nSyb, Neuronal synaptobrevin, Drosophila melanogaster

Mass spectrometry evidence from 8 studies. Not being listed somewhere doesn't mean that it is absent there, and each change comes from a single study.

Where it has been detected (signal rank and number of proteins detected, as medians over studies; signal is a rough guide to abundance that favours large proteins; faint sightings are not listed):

• head [#790 of 4600 (4 studies, 380 to 1700)]
• whole body [#1300 of 3100 (1 study)]
• flight muscle [#1500 of 2200 (1 study)]
• prepupa [#4000 of 6900 (1 study)]

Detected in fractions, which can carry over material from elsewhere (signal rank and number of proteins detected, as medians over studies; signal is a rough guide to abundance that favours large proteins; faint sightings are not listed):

• brain, mitochondria [#180 of 2000 (1 study)]